Myb/SANT-like DNA-binding domain-containing protein 4 (Msantd4), Mus musculus

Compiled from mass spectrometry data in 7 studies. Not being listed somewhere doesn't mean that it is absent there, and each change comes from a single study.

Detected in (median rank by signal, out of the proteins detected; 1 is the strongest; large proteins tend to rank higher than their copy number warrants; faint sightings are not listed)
• cytotoxic T cells: #3800 of 6600 (1 study)
• glomerulus: #4000 of 6300 (1 study)
• kidney: #4600 of 6800 (1 study)
• glomeruli: #6300 of 9700 (1 study)

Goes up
• mouse Hepa1-6 hepatoma cells; 6-AN/Cys@ZIF-8 (24 h) vs untreated: 1.7-fold (n=4)

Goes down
• mouse embryonic fibroblasts with wild-type eIF2α (S/S); 200 nM halofuginone (5 h) vs untreated, in eIF2α S/S cells: 1.4-fold (n=2)
• mouse embryonic fibroblasts with non-phosphorylatable eIF2α (S51A, A/A); 200 nM halofuginone (5 h) vs untreated, in eIF2α A/A cells: 1.5-fold (n=2)

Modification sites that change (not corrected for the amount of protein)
• S101 phosphorylation (Q91YU3): mouse Ba/F3 pro-B cells expressing JAK2; ruxolitinib and EPO vs EPO alone, wild-type JAK2: 2.2-fold higher (n=4)
• S106 phosphorylation (Q91YU3): mouse Ba/F3 pro-B cells expressing JAK2; ruxolitinib and EPO vs EPO alone, wild-type JAK2: 2.1-fold higher (n=4)